**Sus scrofa YWHAQ – 14-3-3 protein theta**

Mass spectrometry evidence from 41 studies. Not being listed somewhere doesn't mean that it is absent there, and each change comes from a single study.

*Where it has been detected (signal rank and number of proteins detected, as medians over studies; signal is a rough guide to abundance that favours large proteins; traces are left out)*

stomach fundus: no. 21 of 2400 (1 study)
duodenum: no. 43 of 3500 (1 study)
proximal colon: no. 51 of 3500 (1 study)
ileum: no. 59 of 3300 (1 study)
distal colon: no. 61 of 3200 (1 study)
stomach pylorus: no. 73 of 3000 (1 study)
jejunum: no. 79 of 3500 (1 study)
cecum: no. 85 of 3500 (1 study)
jejunum (Sus scrofa domesticus with Porcine epidemic diarrhea virus): no. 58 of 1300 (1 study)
lung: no. 120 of 4600 (1 study)
jejunum: no. 67 of 1300 (1 study)
pancreatic ductal organoids: no. 170 of 8300 (1 study)
cerebral cortex: no. 130 of 4600 (1 study)
glomerulus: no. 89 of 1400 (1 study)
caudate nucleus: no. 180 of 5100 (1 study)
airway leukocytes: no. 150 of 2400 (1 study)
peripheral blood mononuclear cells: no. 170 of 2800 (1 study)
endometrium: no. 230 of 5100 (1 study)
lung: no. 220 of 4200 (2 studies, 120 to 310)
lung lower lobe: no. 200 of 3200 (1 study)
lung upper lobe: no. 220 of 2900 (1 study)
artery: no. 200 of 2100 (1 study)
pituitary gland: no. 380 of 6400 (1 study)
IPEC-J2 cells (Sus scrofa with Salmonella enterica): no. 250 of 2100 (1 study)
pancreas: no. 470 of 6500 (2 studies, 250 to 690)
small intestine submucosa: no. 230 of 1300 (1 study)
IPEC-J2 cells: no. 320 of 2000 (1 study)
longissimus dorsi muscle: no. 550 of 5100 (1 study)
right atrium: no. 560 of 5200 (1 study)
left atrium: no. 570 of 5200 (1 study)
breast: no. 370 of 2200 (1 study)
articular cartilage: no. 200 of 520 (1 study)
vocal fold: no. 360 of 1600 (1 study)
right ventricle: no. 670 of 5000 (1 study)
heart left ventricle: no. 490 of 2400 (2 studies, 470 to 510)
granulosa cells: no. 620 of 3700 (2 studies, 600 to 630)
left ventricle: no. 780 of 5000 (1 study)
liver: no. 730 of 3700 (2 studies, 360 to 1100)
oocytes: no. 530 of 1700 (1 study)
anterior pituitary cells: no. 1100 of 6400 (1 study)
skeletal muscle: no. 820 of 3000 (1 study)
kidney: no. 1000 of 3300 (1 study)
blood plasma: no. 700 of 1000 (1 study)
sperm: no. 1100 of 1800 (1 study)
fermented sausage (Sus scrofa with Lactococcus lactis): no. 1300 of 1900 (1 study)
heart: no. 1400 of 2400 (1 study)

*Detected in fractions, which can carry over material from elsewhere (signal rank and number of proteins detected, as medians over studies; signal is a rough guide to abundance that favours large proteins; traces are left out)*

small intestine, extracellular matrix: no. 63 of 700 (1 study)
artery, decellularized extracellular matrix: no. 240 of 2400 (1 study)
seminal plasma, extracellular vesicles: no. 190 of 1500 (4 studies, 70 to 330)
small intestine, decellularized extracellular matrix: no. 95 of 320 (1 study)
stomach, extracellular matrix: no. 130 of 560 (1 study)
kidney, cytosol: no. 240 of 1600 (1 study)
gastric parietal cells, tubulovesicles: no. 480 of 2400 (1 study)
gastric parietal cells, stimulation-associated vesicles: no. 540 of 2400 (1 study)

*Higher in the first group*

Duchenne muscular dystrophy model (DMD exon 52 deletion) vs wild type [skeletal muscle (tibialis cranialis) of 3.5-month-old pigs]: 1.8× (n=3)

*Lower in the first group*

6 months vs 0 months old, large-body Lijiang pigs [longissimus dorsi muscle of large-body Lijiang pigs]: 3.8× (n=3)
6 months vs 0 months old, small-body Lijiang pigs [longissimus dorsi muscle of small-body Lijiang pigs]: 3.4× (n=3)